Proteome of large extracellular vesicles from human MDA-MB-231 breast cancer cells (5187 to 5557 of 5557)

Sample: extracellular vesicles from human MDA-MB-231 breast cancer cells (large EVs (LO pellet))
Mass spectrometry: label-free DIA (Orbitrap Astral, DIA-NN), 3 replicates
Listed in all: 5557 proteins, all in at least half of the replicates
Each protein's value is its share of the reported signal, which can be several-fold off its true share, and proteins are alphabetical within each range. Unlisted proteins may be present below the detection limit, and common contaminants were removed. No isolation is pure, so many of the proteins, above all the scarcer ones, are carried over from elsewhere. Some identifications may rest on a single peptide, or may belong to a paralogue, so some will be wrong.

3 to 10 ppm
ACHE, Acetylcholinesterase; usual location: synapse and secreted
ACP5, Tartrate-resistant acid phosphatase type 5; usual location: lysosome
ACSS3, Acyl-CoA synthetase short-chain family member 3, mitochondrial; usual location: mitochondrion
ADAM8, Disintegrin and metalloproteinase domain-containing protein 8; usual location: membrane
ADCK5, Uncharacterized aarF domain-containing protein kinase 5; usual location: membrane
AHCYL2, Adenosylhomocysteinase 3; usual location: cytoplasm and microsome
AKT2, RAC-beta serine/threonine-protein kinase; usual location: cytoplasm and nucleus
ALG13, UDP-N-acetylglucosamine transferase subunit ALG13; usual location: endoplasmic reticulum
AMACR, Alpha-methylacyl-CoA racemase; usual location: peroxisome and mitochondrion
ANKIB1, Ankyrin repeat and IBR domain-containing protein 1
ANKRD52, Serine/threonine-protein phosphatase 6 regulatory ankyrin repeat subunit C
AP3M2, AP-3 complex subunit mu-2; usual location: Golgi and cytoplasmic vesicle membrane
APLF, Aprataxin and PNK-like factor; usual location: nucleus and chromosome
ARID1A, AT-rich interactive domain-containing protein 1A; usual location: nucleus
ARL4C, ADP-ribosylation factor-like protein 4C; usual location: cell projection and filopodium
ARMC9, LisH domain-containing protein ARMC9; usual location: cytoplasm and cytoskeleton
ARRB1, Beta-arrestin-1; usual location: cytoplasm and nucleus
B4GALT3, Beta-1,4-galactosyltransferase 3; usual location: Golgi
BCAS2, Pre-mRNA-splicing factor SPF27; usual location: nucleus and nucleolus
BRAT1, Integrator complex assembly factor BRAT1; usual location: nucleus and cytoplasm
C1orf52, UPF0690 protein C1orf52
CCDC25, Coiled-coil domain-containing protein 25; usual location: cell membrane and endomembrane system
CCDC80, Coiled-coil domain-containing protein 80; usual location: secreted and extracellular space
CDC73, Parafibromin; usual location: nucleus
CDON, Cell adhesion molecule-related/down-regulated by oncogenes; usual location: cell membrane
CEP76, Centrosomal protein of 76 kDa; usual location: cytoplasm and cytoskeleton
CNOT7, CCR4-NOT transcription complex subunit 7; usual location: nucleus and cytoplasm
COMMD3, COMM domain-containing protein 3; usual location: cytoplasm and nucleus
COMMD7, COMM domain-containing protein 7; usual location: cytoplasmic vesicle
COQ8B, Atypical kinase COQ8B, mitochondrial; usual location: mitochondrion and cytoplasm
COX10, Protoheme IX farnesyltransferase, mitochondrial; usual location: mitochondrion
CSNK1E, Casein kinase I isoform epsilon; usual location: cytoplasm and nucleus
CTU2, Cytoplasmic tRNA 2-thiolation protein 2; usual location: cytoplasm
DCTN6, Dynactin subunit 6; usual location: cytoplasm and cytoskeleton
DHRS13, Dehydrogenase/reductase SDR family member 13; usual location: secreted
DHX38, Pre-mRNA-splicing factor ATP-dependent RNA helicase PRP16; usual location: nucleus
DIP2A, Disco-interacting protein 2 homolog A; usual location: cell membrane and mitochondrion
DOCK10, Dedicator of cytokinesis protein 10; usual location: nucleus and cytoplasm
EED, Polycomb protein EED; usual location: nucleus and chromosome
EIF4E2, Eukaryotic translation initiation factor 4E type 2; usual location: cytoplasm and p-body
ELP4, Elongator complex protein 4; usual location: cytoplasm and nucleus
EPHA4, Ephrin type-A receptor 4; usual location: cell membrane and cell projection
EPN3, Epsin-3; usual location: cytoplasm and perinuclear region
ERI1, 3'-5' exoribonuclease 1; usual location: cytoplasm and nucleus
EXOSC8, Exosome complex component RRP43; usual location: cytoplasm and nucleus
FADS3, Fatty acid desaturase 3; usual location: endoplasmic reticulum
FAM107B, Protein FAM107B
FAM120B, Constitutive coactivator of peroxisome proliferator-activated receptor gamma; usual location: nucleus
FARP2, FERM, ARHGEF and pleckstrin domain-containing protein 2
FBP1, Fructose-1,6-bisphosphatase 1
FBXL8, F-box/LRR-repeat protein 8
FCHSD1, F-BAR and double SH3 domains protein 1; usual location: cytoplasm and perikaryon
FKBP15, FK506-binding protein 15; usual location: cytoplasm and cell projection
FLRT2, Leucine-rich repeat transmembrane protein FLRT2; usual location: cell membrane and endoplasmic reticulum
FN3KRP, Ketosamine-3-kinase
FNDC3A, Fibronectin type-III domain-containing protein 3A; usual location: Golgi
FTO, Alpha-ketoglutarate-dependent dioxygenase FTO; usual location: nucleus and cytoplasm
GCC2, GRIP and coiled-coil domain-containing protein 2; usual location: cytoplasm and Golgi
GEMIN6, Gem-associated protein 6; usual location: nucleus and nucleoplasm
GLB1L2, Beta-galactosidase-1-like protein 2; usual location: secreted
GNL2, Nucleolar GTP-binding protein 2; usual location: nucleus and nucleolus
GOLPH3L, Golgi phosphoprotein 3-like; usual location: Golgi
GPSM1, G-protein-signaling modulator 1; usual location: cytoplasm and cytosol
GTF3C4, General transcription factor 3C polypeptide 4; usual location: nucleus
H1-0, Histone H1.0; usual location: nucleus and chromosome
HDAC6, Protein deacetylase HDAC6; usual location: cytoplasm and cytoskeleton
HEATR5B, HEAT repeat-containing protein 5B; usual location: cytoplasm and perinuclear region
HEATR6, HEAT repeat-containing protein 6
HPCAL4, Hippocalcin-like protein 4
IFT27, Intraflagellar transport protein 27 homolog; usual location: cell projection and cilium
IGFALS, Insulin-like growth factor-binding protein complex acid labile subunit; usual location: secreted and extracellular space
IKBKB, Inhibitor of nuclear factor kappa-B kinase subunit beta; usual location: cytoplasm and nucleus
IKBKG, NF-kappa-B essential modulator; usual location: cytoplasm and nucleus
INHBA, Inhibin beta A chain; usual location: secreted
INPP4B, Inositol polyphosphate 4-phosphatase type II
INTS4, Integrator complex subunit 4; usual location: nucleus and cytoplasm
INTS6, Integrator complex subunit 6; usual location: nucleus and chromosome
JPT1, Jupiter microtubule associated homolog 1; usual location: nucleus and cytoplasm
KDM3B, Lysine-specific demethylase 3B; usual location: nucleus
KIF1B, Kinesin-like protein KIF1B; usual location: cytoplasm and cytoskeleton
LDAF1, Lipid droplet assembly factor 1; usual location: endoplasmic reticulum and lipid droplet
LPAR1, Lysophosphatidic acid receptor 1; usual location: cell surface and cell membrane
LTN1, E3 ubiquitin-protein ligase listerin; usual location: cytoplasm and cytosol
LYRM4, LYR motif-containing protein 4; usual location: mitochondrion and nucleus
LZTR1, Leucine-zipper-like transcriptional regulator 1; usual location: endomembrane system and recycling endosome
MACROD1, ADP-ribose glycohydrolase MACROD1; usual location: nucleus
MADD, MAP kinase-activating death domain protein; usual location: cell membrane and cytoplasm
MANEA, Glycoprotein endo-alpha-1,2-mannosidase; usual location: Golgi
MAPK8, Mitogen-activated protein kinase 8; usual location: cytoplasm and nucleus
MAPK9, Mitogen-activated protein kinase 9; usual location: cytoplasm and nucleus
MARCHF3, E3 ubiquitin-protein ligase MARCHF3; usual location: cytoplasmic vesicle membrane and early endosome membrane
MARCHF7, E3 ubiquitin-protein ligase MARCHF7; usual location: cytoplasm
MARK1, Serine/threonine-protein kinase MARK1; usual location: cell membrane and cytoplasm
MCOLN2, Mucolipin-2; usual location: cell membrane and late endosome membrane
METTL13, eEF1A lysine and N-terminal methyltransferase; usual location: cytoplasm and nucleus
METTL5, rRNA N(6)-adenosine-methyltransferase METTL5; usual location: nucleus and presynapse
MIER1, Mesoderm induction early response protein 1; usual location: nucleus and cytoplasm
MMP1, Interstitial collagenase; usual location: secreted and extracellular space
MPV17, Mitochondrial inner membrane protein Mpv17; usual location: mitochondrion
MRI1, Methylthioribose-1-phosphate isomerase; usual location: nucleus and cytoplasm
MRPL33, Large ribosomal subunit protein bL33m; usual location: mitochondrion
MRPL40, Large ribosomal subunit protein mL40; usual location: mitochondrion
MRPS21, Small ribosomal subunit protein bS21m; usual location: mitochondrion
MRPS24, Small ribosomal subunit protein uS3m; usual location: mitochondrion
MSLN, Mesothelin; usual location: cell membrane and Golgi
MTMR6, Phosphatidylinositol-3,5-bisphosphate 3-phosphatase MTMR6; usual location: cytoplasm and endoplasmic reticulum
NAA16, N-alpha-acetyltransferase 16, NatA auxiliary subunit
NAA35, N-alpha-acetyltransferase 35, NatC auxiliary subunit; usual location: cytoplasm
NACC1, Nucleus accumbens-associated protein 1; usual location: nucleus and cytoplasm
NAPB, Beta-soluble NSF attachment protein; usual location: membrane
NECTIN1, Nectin-1; usual location: cell membrane and cell junction
NEDD1, Protein NEDD1; usual location: cytoplasm and cytoskeleton
NEU3, Sialidase-3; usual location: cell membrane and membrane
NIPA2, Magnesium transporter NIPA2; usual location: cell membrane and early endosome
NME7, Nucleoside diphosphate kinase homolog 7; usual location: cytoplasm and cytoskeleton
NMRAL1, NmrA-like family domain-containing protein 1; usual location: cytoplasm and perinuclear region
NOC3L, Nucleolar complex protein 3 homolog; usual location: nucleus and nucleolus
NOMO1, BOS complex subunit NOMO1; usual location: endoplasmic reticulum
NR2C2AP, Nuclear receptor 2C2-associated protein; usual location: nucleus
NR3C1, Glucocorticoid receptor; usual location: cytoplasm and nucleus
NTMT1, N-terminal Xaa-Pro-Lys N-methyltransferase 1; usual location: nucleus
NTPCR, Cancer-related nucleoside-triphosphatase
NUDCD2, NudC domain-containing protein 2; usual location: chromosome and centromere
NUDCD3, NudC domain-containing protein 3
NUDT14, Uridine diphosphate glucose pyrophosphatase NUDT14; usual location: cytoplasm
OARD1, ADP-ribose glycohydrolase OARD1; usual location: nucleus and nucleoplasm
OCC1, Overexpressed in colon carcinoma 1 protein
ORC4, Origin recognition complex subunit 4; usual location: nucleus
P4HTM, Transmembrane prolyl 4-hydroxylase; usual location: endoplasmic reticulum
PARVB, Beta-parvin; usual location: cell junction and focal adhesion
PCDH1, Protocadherin-1; usual location: cell junction and cell membrane
PCDHB8, Protocadherin beta-8; usual location: cell membrane
PDRG1, p53 and DNA damage-regulated protein 1; usual location: cytoplasm
PIGBOS1, Protein PIGBOS1; usual location: mitochondrion
PIH1D1, PIH1 domain-containing protein 1; usual location: nucleus
PIK3R1, Phosphatidylinositol 3-kinase regulatory subunit alpha
PLCXD1, PI-PLC X domain-containing protein 1; usual location: cytoplasm
PLEKHF2, Pleckstrin homology domain-containing family F member 2; usual location: early endosome membrane and endoplasmic reticulum
PLEKHO2, Pleckstrin homology domain-containing family O member 2
PM20D1, N-fatty-acyl-amino acid synthase/hydrolase PM20D1; usual location: secreted
PPP1R12C, Protein phosphatase 1 regulatory subunit 12C; usual location: cytoplasm and cytoskeleton
PPP1R21, Protein phosphatase 1 regulatory subunit 21; usual location: early endosome
PRB4, Basic salivary proline-rich protein 4; usual location: secreted
PROSER2, Proline and serine-rich protein 2
PRRC2C, Protein PRRC2C; usual location: cytoplasm and stress granule
PSMD10, 26S proteasome non-ATPase regulatory subunit 10; usual location: cytoplasm and nucleus
PUM1, Pumilio homolog 1; usual location: cytoplasm and p-body
RABEPK, Rab9 effector protein with kelch motifs; usual location: cytoplasm and endosome membrane
RABGAP1L, Rab GTPase-activating protein 1-like; usual location: cytoplasmic vesicle and early endosome
RBMS1, RNA-binding motif, single-stranded-interacting protein 1; usual location: nucleus
RCC1, Regulator of chromosome condensation; usual location: nucleus and chromosome
RCCD1, RCC1 domain-containing protein 1; usual location: chromosome
RCL1, RNA 3'-terminal phosphate cyclase-like protein; usual location: nucleus and nucleolus
RCOR1, REST corepressor 1; usual location: nucleus
RDH10, Retinol dehydrogenase 10; usual location: microsome membrane and endoplasmic reticulum
RIN1, Ras and Rab interactor 1; usual location: cytoplasm and membrane
RMDN2, Regulator of microtubule dynamics protein 2; usual location: membrane and cytoplasm
RMND5A, E3 ubiquitin-protein transferase RMND5A; usual location: nucleus and nucleoplasm
RNF19A, E3 ubiquitin-protein ligase RNF19A; usual location: membrane and cytoplasm
RNFT1, E3 ubiquitin-protein ligase RNFT1; usual location: endoplasmic reticulum
RPA3, Replication protein A 14 kDa subunit; usual location: nucleus
RPL29, Large ribosomal subunit protein eL29; usual location: cytoplasm
RRAD, GTP-binding protein RAD; usual location: cell membrane
RRP1B, Ribosomal RNA processing protein 1 homolog B; usual location: nucleus and nucleolus
RSF1, Remodeling and spacing factor 1; usual location: nucleus
SF3B5, Splicing factor 3B subunit 5; usual location: nucleus
SH3BP5L, SH3 domain-binding protein 5-like
SHPK, Sedoheptulokinase; usual location: cytoplasm
SIN3A, Paired amphipathic helix protein Sin3a; usual location: nucleus and nucleolus
SIPA1L1, Signal-induced proliferation-associated 1-like protein 1; usual location: cytoplasm and cytoskeleton
SLC16A2, Monocarboxylate transporter 8; usual location: cell membrane and apical cell membrane
SLC17A9, Voltage-gated purine nucleotide uniporter SLC17A9; usual location: cytoplasmic vesicle and secretory vesicle
SLC25A23, Mitochondrial adenyl nucleotide antiporter SLC25A23; usual location: mitochondrion
SLC39A11, Zinc transporter ZIP11; usual location: cell membrane and nucleus
SLC39A7, Zinc transporter SLC39A7; usual location: endoplasmic reticulum and Golgi
SMARCA2, SWI/SNF-related matrix-associated actin-dependent regulator of chromatin subfamily A member 2; usual location: nucleus
STAT2, Signal transducer and activator of transcription 2; usual location: cytoplasm and nucleus
SUSD3, Sushi domain-containing protein 3; usual location: cell membrane
SVEP1, Sushi, von Willebrand factor type A, EGF and pentraxin domain-containing protein 1; usual location: secreted and nucleus
SYDE1, Rho GTPase-activating protein SYDE1
SYNJ1, Synaptojanin-1; usual location: cytoplasm and perinuclear region
SYT2, Synaptotagmin-2; usual location: cytoplasmic vesicle and secretory vesicle
TARDBP, TAR DNA-binding protein 43; usual location: nucleus and cytoplasm
TBC1D2B, TBC1 domain family member 2B; usual location: early endosome
TCTN3, Tectonic-3; usual location: membrane
TDP2, Tyrosyl-DNA phosphodiesterase 2; usual location: nucleus and pml body
TIGAR, Fructose-2,6-bisphosphatase TIGAR; usual location: cytoplasm and nucleus
TLE3, Transducin-like enhancer protein 3; usual location: nucleus
TM7SF2, Delta(14)-sterol reductase TM7SF2; usual location: microsome membrane and endoplasmic reticulum
TMEM106A, Transmembrane protein 106A; usual location: cell membrane
TMEM18, Transmembrane protein 18; usual location: cytoplasm and nucleus
TMEM39A, Transmembrane protein 39A; usual location: endoplasmic reticulum
TNFSF10, Tumor necrosis factor ligand superfamily member 10; usual location: cell membrane and secreted
TNFSF9, Tumor necrosis factor ligand superfamily member 9; usual location: membrane
TNIK, TRAF2 and NCK-interacting protein kinase; usual location: nucleus and cytoplasm
TRAPPC12, Trafficking protein particle complex subunit 12; usual location: endoplasmic reticulum and nucleus
TRAPPC2L, Trafficking protein particle complex subunit 2-like protein; usual location: cytoplasm and perinuclear region
TRIM3, Tripartite motif-containing protein 3; usual location: cytoplasm and early endosome
TRIP6, Thyroid receptor-interacting protein 6; usual location: cytoplasm and cytoskeleton
TSR3, 18S rRNA aminocarboxypropyltransferase; usual location: cytoplasm
USP13, Ubiquitin carboxyl-terminal hydrolase 13; usual location: cytoplasm
USP46, Ubiquitin carboxyl-terminal hydrolase 46; usual location: cytoplasm
USP9Y, Ubiquitin carboxyl-terminal hydrolase 9Y
VCPIP1, Deubiquitinating protein VCPIP1; usual location: nucleus and cytoplasm
VIPAS39, Spermatogenesis-defective protein 39 homolog; usual location: cytoplasm and cytoplasmic vesicle
WASF1, Actin-binding protein WASF1; usual location: cytoplasm and cytoskeleton
WASH3P, Putative WAS protein family homolog 3; usual location: early endosome and early endosome membrane
WIPI1, WD repeat domain phosphoinositide-interacting protein 1; usual location: Golgi and endosome
WRNIP1, ATPase WRNIP1; usual location: nucleus and cytoplasm
ZNFX1, NFX1-type zinc finger-containing protein 1; usual location: mitochondrion and cytoplasm
ZNHIT2, Zinc finger HIT domain-containing protein 2

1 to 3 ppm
ADGRA3, Adhesion G protein-coupled receptor A3; usual location: membrane
AGAP1, Arf-GAP with GTPase, ANK repeat and PH domain-containing protein 1; usual location: cytoplasm
ALDH1A1, Aldehyde dehydrogenase 1A1; usual location: cytoplasm and cytosol
ANKS3, Ankyrin repeat and SAM domain-containing protein 3; usual location: cell projection and cilium
APAF1, Apoptotic protease-activating factor 1; usual location: cytoplasm
AREG, Amphiregulin; usual location: membrane
ARHGAP27, Rho GTPase-activating protein 27; usual location: cytoplasm and membrane
ATE1, Arginyl-tRNA--protein transferase 1; usual location: nucleus and cytoplasm
ATG12, Ubiquitin-like protein ATG12; usual location: cytoplasm and preautophagosomal structure membrane
ATP5IF1, ATPase inhibitor, mitochondrial; usual location: mitochondrion
B3GALNT1, UDP-GalNAc:beta-1,3-N-acetylgalactosaminyltransferase 1; usual location: Golgi
BNIP3L, BCL2/adenovirus E1B 19 kDa protein-interacting protein 3-like; usual location: nucleus and endoplasmic reticulum
BRCC3, Lys-63-specific deubiquitinase BRCC36; usual location: nucleus and cytoplasm
C2, Complement C2; usual location: secreted and cell surface
C3P1, Putative protein C3P1
CBX5, Chromobox protein homolog 5; usual location: nucleus and chromosome
CCDC91, Coiled-coil domain-containing protein 91; usual location: membrane and Golgi
CCNDBP1, Cyclin-D1-binding protein 1; usual location: cytoplasm and nucleus
CDK4, Cyclin-dependent kinase 4; usual location: cytoplasm and nucleus
CELSR2, Cadherin EGF LAG seven-pass G-type receptor 2; usual location: cell membrane
CHAF1B, Chromatin assembly factor 1 subunit B; usual location: nucleus and cytoplasm
CHRNB1, Acetylcholine receptor subunit beta; usual location: postsynaptic cell membrane and cell membrane
CHST15, Carbohydrate sulfotransferase 15; usual location: Golgi
CLCN6, H(+)/Cl(-) exchange transporter 6; usual location: late endosome membrane
CLIP2, CAP-Gly domain-containing linker protein 2; usual location: cytoplasm and cytoskeleton
CNOT6L, CCR4-NOT transcription complex subunit 6-like; usual location: cytoplasm and nucleus
CORO2A, Coronin-2A
COX16, Cytochrome c oxidase assembly protein COX16 homolog, mitochondrial; usual location: mitochondrion
COX17, Cytochrome c oxidase copper chaperone; usual location: mitochondrion and cytoplasm
CRLF3, Cytokine receptor-like factor 3; usual location: cytoplasm
CSGALNACT2, Chondroitin sulfate N-acetylgalactosaminyltransferase 2; usual location: Golgi
CSRP2, Cysteine and glycine-rich protein 2; usual location: nucleus
CST2, Cystatin-SA; usual location: secreted
CTNS, Cystinosin; usual location: lysosome and melanosome membrane
CTTNBP2NL, CTTNBP2 N-terminal-like protein; usual location: cell projection and lamellipodium
CYRIA, CYFIP-related Rac1 interactor A; usual location: membrane
DIMT1, Dimethyladenosine transferase; usual location: nucleus and nucleoplasm
DNAJC17, DnaJ homolog subfamily C member 17; usual location: cytoplasm and nucleus
DNAJC21, DnaJ homolog subfamily C member 21; usual location: cytoplasm and nucleus
DNPH1, 5-hydroxymethyl-dUMP N-hydrolase; usual location: cytoplasm and nucleus
DSE, Dermatan-sulfate epimerase; usual location: endoplasmic reticulum and Golgi
DVL2, Segment polarity protein dishevelled homolog DVL-2; usual location: cell membrane and cytoplasm
DYRK1A, Dual specificity tyrosine-phosphorylation-regulated kinase 1A; usual location: nucleus
EDRF1, Erythroid differentiation-related factor 1; usual location: nucleus
ERCC3, General transcription and DNA repair factor IIH helicase/translocase subunit XPB; usual location: nucleus
F2RL1, Proteinase-activated receptor 2; usual location: cell membrane
FAM174A, Membrane protein FAM174A; usual location: membrane
FAP, Prolyl endopeptidase FAP; usual location: cell surface and cell membrane
GAK, Cyclin-G-associated kinase; usual location: cytoplasm and perinuclear region
GGA3, ADP-ribosylation factor-binding protein GGA3; usual location: Golgi and endosome membrane
GPKOW, G-patch domain and KOW motifs-containing protein; usual location: nucleus
GPN1, GPN-loop GTPase 1; usual location: cytoplasm and nucleus
GPR180, Integral membrane protein GPR180; usual location: membrane
GRK5, G protein-coupled receptor kinase 5; usual location: cytoplasm and nucleus
GTF2F1, General transcription factor IIF subunit 1; usual location: nucleus
GTF2H2, General transcription factor IIH subunit 2; usual location: nucleus
HAPLN1, Hyaluronan and proteoglycan link protein 1; usual location: secreted and extracellular space
HERC5, E3 ISG15--protein ligase HERC5; usual location: cytoplasm and perinuclear region
HINT3, Adenosine 5'-monophosphoramidase HINT3; usual location: cytoplasm and nucleus
HMGCR, 3-hydroxy-3-methylglutaryl-coenzyme A reductase; usual location: endoplasmic reticulum and peroxisome
HYPK, Huntingtin-interacting protein K; usual location: nucleus and cytoplasm
IFT74, Intraflagellar transport protein 74 homolog; usual location: cell projection and cilium
IMMP2L, Mitochondrial inner membrane protease subunit 2; usual location: mitochondrion
IMUP, Immortalization up-regulated protein; usual location: nucleus
IRS2, Insulin receptor substrate 2; usual location: cytoplasm and cytosol
JOSD1, Josephin-1; usual location: cell membrane and cytoplasm
JUND, Transcription factor JunD; usual location: nucleus
KLC4, Kinesin light chain 4; usual location: cytoplasm and cytoskeleton
KLHDC4, Kelch domain-containing protein 4
LDLRAP1, Low density lipoprotein receptor adapter protein 1; usual location: cytoplasm
LPIN1, Phosphatidate phosphatase LPIN1; usual location: cytoplasm and cytosol
LPL, Lipoprotein lipase; usual location: cell membrane and secreted
LSM14B, Protein LSM14 homolog B; usual location: cytoplasm and cytoplasmic ribonucleoprotein granule
METTL15, 12S rRNA N(4)-cytidine methyltransferase METTL15; usual location: mitochondrion
MFAP1, Microfibrillar-associated protein 1; usual location: nucleus
MFSD2A, Sodium-dependent lysophosphatidylcholine symporter 1; usual location: cell membrane and endoplasmic reticulum
MICOS10, MICOS complex subunit MIC10; usual location: mitochondrion
MIOS, GATOR2 complex protein MIOS; usual location: lysosome
MIX23, Protein MIX23
MLST8, Target of rapamycin complex subunit LST8; usual location: lysosome and cytoplasm
MORF4L2, Mortality factor 4-like protein 2; usual location: nucleus
MROH1, Maestro heat-like repeat-containing protein family member 1; usual location: lysosome
MRPL34, Large ribosomal subunit protein bL34m; usual location: mitochondrion
MTARC2, Mitochondrial amidoxime reducing component 2; usual location: mitochondrion and peroxisome
MTR, Methionine synthase; usual location: cytoplasm
MYL6B, Myosin light chain 6B
MYO10, Unconventional myosin-X; usual location: cytoplasm and cytosol
NFATC2, Nuclear factor of activated T-cells, cytoplasmic 2; usual location: cytoplasm and nucleus
NFYB, Nuclear transcription factor Y subunit beta; usual location: nucleus
NIP7, 60S ribosome subunit biogenesis protein NIP7 homolog; usual location: nucleus and nucleolus
NR2F2, COUP transcription factor 2; usual location: nucleus
NSUN5, 28S rRNA (cytosine-C(5))-methyltransferase; usual location: nucleus and nucleolus
ORC5, Origin recognition complex subunit 5; usual location: nucleus and chromosome
OTULIN, Ubiquitin thioesterase otulin; usual location: cytoplasm
PANK3, Pantothenate kinase 3; usual location: cytoplasm
PCDHB11, Protocadherin beta-11; usual location: cell membrane
PDK2, [Pyruvate dehydrogenase (acetyl-transferring)] kinase isozyme 2, mitochondrial; usual location: mitochondrion
PET100, Protein PET100 homolog, mitochondrial; usual location: membrane and mitochondrion
PGPEP1, Pyroglutamyl-peptidase 1; usual location: cytoplasm
PHYKPL, 5-phosphohydroxy-L-lysine phospho-lyase; usual location: mitochondrion
PI4KB, Phosphatidylinositol 4-kinase beta; usual location: endomembrane system and mitochondrion
PIGL, N-acetylglucosaminyl-phosphatidylinositol de-N-acetylase; usual location: endoplasmic reticulum
PIGM, GPI alpha-1,4-mannosyltransferase I, catalytic subunit; usual location: endoplasmic reticulum
POLA2, DNA polymerase alpha subunit B; usual location: nucleus
POP4, Ribonuclease P protein subunit p29; usual location: nucleus and nucleolus
PRELID2, PRELI domain-containing protein 2
PRKAR1B, cAMP-dependent protein kinase type I-beta regulatory subunit; usual location: cell membrane
PRKRA, Interferon-inducible double-stranded RNA-dependent protein kinase activator A; usual location: cytoplasm and perinuclear region
RAD23A, UV excision repair protein RAD23 homolog A; usual location: nucleus
RBM26, RNA-binding protein 26
RNASEH2C, Ribonuclease H2 subunit C; usual location: nucleus
RNF121, E3 ubiquitin ligase RNF121; usual location: endoplasmic reticulum
RNF5, E3 ubiquitin-protein ligase RNF5; usual location: cell membrane and mitochondrion
RNF7, RING-box protein 2; usual location: cytoplasm and nucleus
SELENOO, Protein adenylyltransferase SelO, mitochondrial; usual location: mitochondrion
SEMA3F, Semaphorin-3F; usual location: secreted
SH3PXD2A, SH3 and PX domain-containing protein 2A; usual location: cytoplasm and cell projection
SIAE, Sialate O-acetylesterase; usual location: lysosome and cytoplasm
SLC35G2, Solute carrier family 35 member G2; usual location: cell membrane and cytoplasmic vesicle
SNRPB2, U2 small nuclear ribonucleoprotein B''; usual location: nucleus
SNX14, Sorting nexin-14; usual location: lysosome and late endosome membrane
SNX15, Sorting nexin-15; usual location: cytoplasm and membrane
SPOUT1, 28S rRNA (uridine-N(3))-methyltransferase; usual location: cytoplasm and cytoskeleton
SPRYD3, SPRY domain-containing protein 3
SRRM1, Serine/arginine repetitive matrix protein 1; usual location: nucleus
TACC3, Transforming acidic coiled-coil-containing protein 3; usual location: cytoplasm and cytoskeleton
TFPI2, Tissue factor pathway inhibitor 2; usual location: secreted
TM4SF1, Transmembrane 4 L6 family member 1; usual location: membrane
TMC7, Transmembrane channel-like protein 7; usual location: membrane
TMEM132A, Transmembrane protein 132A; usual location: Golgi and endoplasmic reticulum
TMEM171, Transmembrane protein 171; usual location: membrane
TNFAIP8L1, Tumor necrosis factor alpha-induced protein 8-like protein 1; usual location: cytoplasm
TOMM7, Mitochondrial import receptor subunit TOM7 homolog; usual location: mitochondrion
TPX2, Targeting protein for Xklp2; usual location: nucleus and cytoplasm
TRAF1, TNF receptor-associated factor 1
TRIQK, Triple QxxK/R motif-containing protein; usual location: endoplasmic reticulum
TTC12, Tetratricopeptide repeat protein 12; usual location: cytoplasm
TYW5, tRNA wybutosine-synthesizing protein 5
UBAC1, Ubiquitin-associated domain-containing protein 1; usual location: cytoplasm
UBAP2L, Ubiquitin-associated protein 2-like; usual location: nucleus and chromosome
UBE3B, Ubiquitin-protein ligase E3B; usual location: postsynaptic density
UBQLN2, Ubiquilin-2; usual location: cytoplasm and nucleus
UBTD2, Ubiquitin domain-containing protein 2; usual location: cytoplasm
UBXN4, UBX domain-containing protein 4; usual location: endoplasmic reticulum and nucleus
UMAD1, UBAP1-MVB12-associated (UMA)-domain containing protein 1
USP33, Ubiquitin carboxyl-terminal hydrolase 33; usual location: cytoplasm and perinuclear region
WDR35, WD repeat-containing protein 35; usual location: cytoplasm and cytoskeleton
WDR41, WD repeat-containing protein 41; usual location: cytoplasm
WDR47, WD repeat-containing protein 47; usual location: cytoplasm and cytoskeleton
WDR54, WD repeat-containing protein 54; usual location: vesicle and cytoplasm
WDR62, WD repeat-containing protein 62; usual location: nucleus and cytoplasm
WDSUB1, WD repeat, SAM and U-box domain-containing protein 1
WWP1, NEDD4-like E3 ubiquitin-protein ligase WWP1; usual location: cytoplasm and cell membrane
YIPF2, Protein YIPF2; usual location: Golgi and late endosome membrane
YPEL5, Protein yippee-like 5; usual location: nucleus and cytoplasm
ZFYVE1, Zinc finger FYVE domain-containing protein 1; usual location: Golgi and endoplasmic reticulum
ZNF511, Zinc finger protein 511; usual location: nucleus

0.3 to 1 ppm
CRYAB, Alpha-crystallin B chain; usual location: cytoplasm and nucleus
E2F4, Transcription factor E2F4; usual location: nucleus
VSIR, V-type immunoglobulin domain-containing suppressor of T-cell activation; usual location: cell membrane